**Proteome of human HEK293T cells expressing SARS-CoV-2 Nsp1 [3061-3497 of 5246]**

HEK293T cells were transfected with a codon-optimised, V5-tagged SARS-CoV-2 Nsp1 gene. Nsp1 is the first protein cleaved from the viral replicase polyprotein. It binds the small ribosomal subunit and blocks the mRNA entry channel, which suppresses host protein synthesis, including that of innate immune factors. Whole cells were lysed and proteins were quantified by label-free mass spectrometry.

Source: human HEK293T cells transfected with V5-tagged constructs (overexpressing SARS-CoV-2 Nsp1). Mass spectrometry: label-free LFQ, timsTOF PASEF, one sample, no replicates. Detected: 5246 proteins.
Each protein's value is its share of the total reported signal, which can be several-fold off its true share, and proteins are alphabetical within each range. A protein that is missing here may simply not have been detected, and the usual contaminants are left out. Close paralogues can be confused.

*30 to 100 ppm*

| Gene name | Protein id |
| --- | --- |
| AAK1 | Q2M2I8 |
| AARSD1 | Q9BTE6 |
| ABCB6 | Q9NP58 |
| ACADS | P16219 |
| ACBD6 | Q9BR61 |
| ACP2 | P11117 |
| ACSL4 | O60488 |
| ACSS3 | Q9H6R3 |
| AFG2A | Q8NB90 |
| AGO2 | Q9UKV8 |
| ALG2 | Q9H553 |
| AMPD2 | Q01433 |
| ANKLE2 | Q86XL3 |
| ANO6 | Q4KMQ2 |
| AP3M1 | Q9Y2T2 |
| APOBEC3F/APOBEC3D | Q8IUX4 |
| ARFGEF2 | Q9Y6D5 |
| ARHGAP5 | Q13017 |
| ARHGEF12 | Q9NZN5 |
| ARID3B | Q8IVW6 |
| ARIH2 | O95376 |
| ARMC9 | Q7Z3E5 |
| ARPP19 | P56211 |
| ARRB2 | P32121 |
| ASPH | Q12797 |
| ASPM | Q8IZT6 |
| ASRGL1 | Q7L266 |
| ATAD5 | Q96QE3 |
| ATF7 | P17544 |
| ATG16L1 | Q676U5 |
| ATG5 | Q9H1Y0 |
| ATL3 | Q6DD88 |
| ATP6V1F | Q16864 |
| BACC1 | Q8IXM2 |
| BAG3 | O95817 |
| BICD2 | Q8TD16 |
| BIRC6 | Q9NR09 |
| BRMS1L | Q5PSV4 |
| BUD13 | Q9BRD0 |
| BUD31 | P41223 |
| C2CD5 | Q86YS7 |
| C3orf38 | Q5JPI3 |
| CA8 | P35219 |
| CABIN1 | Q9Y6J0 |
| CACTIN | Q8WUQ7 |
| CALD1 | Q05682 |
| CAMK2G | Q13555 |
| CAMLG | P49069 |
| CAND2 | O75155 |
| CANT1 | Q8WVQ1 |
| CAPZA2 | P47755 |
| CARD19 | Q96LW7 |
| CASP2 | P42575 |
| CBX2 | Q14781 |
| CCDC50 | Q8IVM0 |
| CCDC88A | Q3V6T2 |
| CD46 | P15529 |
| CDC23 | Q9UJX2 |
| CDC42BPA | Q5VT25 |
| CDK13 | Q14004 |
| CDK6 | Q00534 |
| CEP250 | Q9BV73 |
| CEP85 | Q6P2H3 |
| CHD1L | Q86WJ1 |
| CHD2 | O14647 |
| CHMP6 | Q96FZ7 |
| CKS1B | P61024 |
| CKS2 | P33552 |
| CLGN | O14967 |
| CLN5 | O75503 |
| CLPX | O76031 |
| CMAS | Q8NFW8 |
| CNNM4 | Q6P4Q7 |
| COG4 | Q9H9E3 |
| COG6 | Q9Y2V7 |
| COMMD8 | Q9NX08 |
| COQ3 | Q9NZJ6 |
| COQ6 | Q9Y2Z9 |
| COQ9 | O75208 |
| CPNE2 | Q96FN4 |
| CPPED1 | Q9BRF8 |
| CRABP2 | P29373 |
| CRADD | P78560 |
| CREBBP | Q92793 |
| CTNNAL1 | Q9UBT7 |
| CWC27 | Q6UX04 |
| CWF19L2 | Q2TBE0 |
| CXorf38 | Q8TB03 |
| D2HGDH | Q8N465 |
| DENND6A | Q8IWF6 |
| DGKE | P52429 |
| DHCR7 | Q9UBM7 |
| DHTKD1 | Q96HY7 |
| DHX34 | Q14147 |
| DHX40 | Q8IX18 |
| DNM1 | Q05193 |
| DOCK11 | Q5JSL3 |
| DPF2 | Q92785 |
| DPH2 | Q9BQC3 |
| DPH5 | Q9H2P9 |
| DPYSL4 | O14531 |
| DUS2 | Q9NX74 |
| DYNC2I1 | Q8WVS4 |
| DYRK1A | Q13627 |
| EFL1 | Q7Z2Z2 |
| EGLN1 | Q9GZT9 |
| EIF2B4 | Q9UI10 |
| EIPR1 | Q53HC9 |
| EMC2 | Q15006 |
| EP300 | Q09472 |
| EPPK1 | P58107 |
| ERCC1 | P07992 |
| ERMP1 | Q7Z2K6 |
| EXOC5 | O00471 |
| F8A1 | P23610 |
| FAHD1 | Q6P587 |
| FAM136A | Q96C01 |
| FAM169A | Q9Y6X4 |
| FAM20B | O75063 |
| FAM3C | Q92520 |
| FBXO30 | Q8TB52 |
| FKBP15 | Q5T1M5 |
| FKBP2 | P26885 |
| FKBP7 | Q9Y680 |
| FLNC | Q14315 |
| FN3KRP | Q9HA64 |
| FNBP1L | Q5T0N5 |
| FPGT | O14772 |
| FSD1 | Q9BTV5 |
| GALNT1 | Q10472 |
| GATC | O43716 |
| GATD1 | Q8NB37 |
| GCAT | O75600 |
| GDE1 | Q9NZC3 |
| GDPGP1 | Q6ZNW5 |
| GET4 | Q7L5D6 |
| GFM2 | Q969S9 |
| GGA2 | Q9UJY4 |
| GINS4 | Q9BRT9 |
| GIT1 | Q9Y2X7 |
| GLE1 | Q53GS7 |
| GLUL | P15104 |
| GMEB1 | Q9Y692 |
| GNA13 | Q14344 |
| GNAI1 | P63096 |
| GNPAT | O15228 |
| GNPDA1 | P46926 |
| GOLGA5 | Q8TBA6 |
| GOSR1 | O95249 |
| GPAT4 | Q86UL3 |
| GPATCH4 | Q5T3I0 |
| GPSM1 | Q86YR5 |
| GRIPAP1 | Q4V328 |
| GRK6 | P43250 |
| GSTCD | Q8NEC7 |
| GTF3C3 | Q9Y5Q9 |
| GUF1 | Q8N442 |
| HDAC6 | Q9UBN7 |
| HDDC3 | Q8N4P3 |
| HINT3 | Q9NQE9 |
| HIP1R | O75146 |
| HSF1 | Q00613 |
| INA | Q16352 |
| INCENP | Q9NQS7 |
| ING5 | Q8WYH8 |
| INTS5 | Q6P9B9 |
| IP6K1 | Q92551 |
| IQGAP2 | Q13576 |
| IQSEC1 | Q6DN90 |
| ISG20L2 | Q9H9L3 |
| IST1 | P53990 |
| ITFG1 | Q8TB96 |
| JMJD6 | Q6NYC1 |
| KAT8 | Q9H7Z6 |
| KDSR | Q06136 |
| KHDRBS3 | O75525 |
| KIF14 | Q15058 |
| KIF20A | O95235 |
| KIF3B | O15066 |
| KRI1 | Q8N9T8 |
| LAMB1 | P07942 |
| LANCL2 | Q9NS86 |
| LASP1 | Q14847 |
| LGALSL | Q3ZCW2 |
| LIMD1 | Q9UGP4 |
| LLGL1 | Q15334 |
| LRPAP1 | P30533 |
| LRRC57 | Q8N9N7 |
| LTN1 | O94822 |
| MAGI1 | Q96QZ7 |
| MAP3K4 | Q9Y6R4 |
| MAP3K7 | O43318 |
| MAP4K5 | Q9Y4K4 |
| MAP7 | Q14244 |
| MARCHF5 | Q9NX47 |
| MBLAC2 | Q68D91 |
| MCM3AP | O60318 |
| MED15 | Q96RN5 |
| MED17 | Q9NVC6 |
| MED27 | Q6P2C8 |
| METTL15 | A6NJ78 |
| METTL16 | Q86W50 |
| MICOS13 | Q5XKP0 |
| MICU2 | Q8IYU8 |
| MIOS | Q9NXC5 |
| MKLN1 | Q9UL63 |
| MLLT1 | Q03111 |
| MOCS3 | O95396 |
| MORF4L1 | Q9UBU8 |
| MPP7 | Q5T2T1 |
| MPZL1 | O95297 |
| MRPL11 | Q9Y3B7 |
| MRPL28 | Q13084 |
| MRPL39 | Q9NYK5 |
| MRPL40 | Q9NQ50 |
| MRTFB | Q9ULH7 |
| MTCH1 | Q9NZJ7 |
| MTERF3 | Q96E29 |
| MTG1 | Q9BT17 |
| MTR | Q99707 |
| MYEF2 | Q9P2K5 |
| MYL6B | P14649 |
| MYO1E | Q12965 |
| NAA35 | Q5VZE5 |
| NADK2 | Q4G0N4 |
| NAGK | Q9UJ70 |
| NARS2 | Q96I59 |
| NCAPG2 | Q86XI2 |
| NCK1 | P16333 |
| NCOA2 | Q15596 |
| NCSTN | Q92542 |
| NDRG2 | Q9UN36 |
| NDRG3 | Q9UGV2 |
| NDUFA4 | O00483 |
| NEPRO | Q6NW34 |
| NFKB1 | P19838 |
| NGLY1 | Q96IV0 |
| NHEJ1 | Q9H9Q4 |
| NHERF1 | O14745 |
| NHP2 | Q9NX24 |
| NMT2 | O60551 |
| NOA1 | Q8NC60 |
| NOP53 | Q9NZM5 |
| NOP9 | Q86U38 |
| NQO2 | P16083 |
| NSUN4 | Q96CB9 |
| NT5C2 | P49902 |
| NT5C3A | Q9H0P0 |
| NUB1 | Q9Y5A7 |
| NUDT11/NUDT10/NUDT4/… | Q96G61 |
| NUDT19 | A8MXV4 |
| NUSAP1 | Q9BXS6 |
| NXT1 | Q9UKK6 |
| OCRL | Q01968 |
| OSBPL9 | Q96SU4 |
| OSGEP | Q9NPF4 |
| OTUD7B | Q6GQQ9 |
| OXCT1 | P55809 |
| P3H3 | Q8IVL6 |
| PAK4 | O96013 |
| PANK4 | Q9NVE7 |
| PARG | Q86W56 |
| PBX3 | P40426 |
| PDCD10 | Q9BUL8 |
| PDCD4 | Q53EL6 |
| PDK2 | Q15119 |
| PDP1 | Q9P0J1 |
| PDPR | Q8NCN5 |
| PDRG1 | Q9NUG6 |
| PECR | Q9BY49 |
| PELO | Q9BRX2 |
| PFKFB2 | O60825 |
| PHKA1 | P46020 |
| PHKG2 | P15735 |
| PITHD1 | Q9GZP4 |
| PKN2 | Q16513 |
| PLBD2 | Q8NHP8 |
| PLOD2 | O00469 |
| PM20D2 | Q8IYS1 |
| PML | P29590 |
| POLA1 | P09884 |
| POLG | P54098 |
| POLR2D | O15514 |
| POLR2I | P36954 |
| POP4 | O95707 |
| PPIH | O43447 |
| PPIL2 | Q13356 |
| PPP2R5C | Q13362 |
| PPP2R5D | Q14738 |
| PPP4R3A | Q6IN85 |
| PRKCI | P41743 |
| PRUNE1 | Q86TP1 |
| PSMG1 | O95456 |
| PSPH | P78330 |
| PTGFRN | Q9P2B2 |
| PTGR3 | Q8N4Q0 |
| PTMA | P06454 |
| PUDP | Q08623 |
| PVR | P15151 |
| PXK | Q7Z7A4 |
| QSER1 | Q2KHR3 |
| QTRT2 | Q9H974 |
| RAB11FIP1 | Q6WKZ4 |
| RAB5C | P51148 |
| RABGGTA | Q92696 |
| RAD18 | Q9NS91 |
| RAF1 | P04049 |
| RAI1 | Q7Z5J4 |
| RALBP1 | Q15311 |
| RAP2A | P10114 |
| RAP2B | P61225 |
| RBFOX2 | O43251 |
| RBM42 | Q9BTD8 |
| RBM6 | P78332 |
| REPIN1 | Q9BWE0 |
| RGS10 | O43665 |
| RHOT1 | Q8IXI2 |
| RICTOR | Q6R327 |
| RIPK1 | Q13546 |
| RNF40 | O75150 |
| RNGTT | O60942 |
| ROBO1 | Q9Y6N7 |
| RPS6KA1 | Q15418 |
| RPTOR | Q8N122 |
| SAMD4B | Q5PRF9 |
| SAP30 | O75446 |
| SAP30BP | Q9UHR5 |
| SATB2 | Q9UPW6 |
| SBF1 | O95248 |
| SCAI | Q8N9R8 |
| SCLY | Q96I15 |
| SCML2 | Q9UQR0 |
| SDCBP | O00560 |
| SDHAF4 | Q5VUM1 |
| SEC24A | O95486 |
| SECISBP2 | Q96T21 |
| SEL1L | Q9UBV2 |
| SERPINB1 | P30740 |
| SETD2 | Q9BYW2 |
| SETD3 | Q86TU7 |
| SETD7 | Q8WTS6 |
| SH3GLB2 | Q9NR46 |
| SH3PXD2B | A1X283 |
| SHOC2 | Q9UQ13 |
| SHTN1 | A0MZ66 |
| SIRT6 | Q8N6T7 |
| SLC12A7 | Q9Y666 |
| SLC25A10 | Q9UBX3 |
| SMAD5 | Q99717 |
| SMARCA2 | P51531 |
| SMARCAD1 | Q9H4L7 |
| SMARCB1 | Q12824 |
| SMARCC2 | Q8TAQ2 |
| SMC6 | Q96SB8 |
| SMNDC1 | O75940 |
| SMS | P52788 |
| SPART | Q8N0X7 |
| SPECC1L | Q69YQ0 |
| SPNS1 | Q9H2V7 |
| SRCAP | Q6ZRS2 |
| STAG1 | Q8WVM7 |
| STK4 | Q13043 |
| STX2 | P32856 |
| STXBP1 | P61764 |
| STXBP2 | Q15833 |
| SUN1 | O94901 |
| SUN2 | Q9UH99 |
| SURF2 | Q15527 |
| SYNE2 | Q8WXH0 |
| SYNJ2BP | P57105 |
| SZT2 | Q5T011 |
| TAF6 | P49848 |
| TAF6L | Q9Y6J9 |
| TAOK1 | Q7L7X3 |
| TBC1D10B | Q4KMP7 |
| TBL1X/TBL1Y | O60907 |
| TCEA1 | P23193 |
| TDRD3 | Q9H7E2 |
| TDRKH | Q9Y2W6 |
| TEX264 | Q9Y6I9 |
| TFG | Q92734 |
| TJP2 | Q9UDY2 |
| TM9SF1 | O15321 |
| TMEM256 | Q8N2U0 |
| TMEM70 | Q9BUB7 |
| TMEM87A | Q8NBN3 |
| TMEM97 | Q5BJF2 |
| TMT1B | Q6UX53 |
| TNRC6B | Q9UPQ9 |
| TOM1L2 | Q6ZVM7 |
| TOP3B | O95985 |
| TOPBP1 | Q92547 |
| TPD52L1 | Q16890 |
| TRAPPC11 | Q7Z392 |
| TRIM27 | P14373 |
| TRMT11 | Q7Z4G4 |
| TRMT13 | Q9NUP7 |
| TRRAP | Q9Y4A5 |
| TSR2 | Q969E8 |
| TTC9C | Q8N5M4 |
| TTYH3 | Q9C0H2 |
| TUBB3 | Q13509 |
| UBE2G1 | P62253 |
| UBL7 | Q96S82 |
| UHRF1 | Q96T88 |
| UNC13B | O14795 |
| UTP25 | Q68CQ4 |
| VMP1 | Q96GC9 |
| VPS11 | Q9H270 |
| VPS18 | Q9P253 |
| VPS33A | Q96AX1 |
| VPS35L | Q7Z3J2 |
| WAPL | Q7Z5K2 |
| WASF2 | Q9Y6W5 |
| WASHC5 | Q12768 |
| WDFY3 | Q8IZQ1 |
| WDR4 | P57081 |
| WDR6 | Q9NNW5 |
| WDR81 | Q562E7 |
| WRAP53 | Q9BUR4 |
| WTAP | Q15007 |
| XPA | P23025 |
| XPO4 | Q9C0E2 |
| XPO6 | Q96QU8 |
| YAE1 | Q9NRH1 |
| ZC3H6 | P61129 |
| ZC3H7A | Q8IWR0 |
| ZCCHC8 | Q6NZY4 |
| ZDHHC17 | Q8IUH5 |
| ZFC3H1 | O60293 |
| ZFYVE16 | Q7Z3T8 |
| ZMYM4 | Q5VZL5 |
| ZMYND8 | Q9ULU4 |
| ZNF22 | P17026 |
| ZNF362 | Q5T0B9 |
| ZNF512B | Q96KM6 |
| ZNF668 | Q96K58 |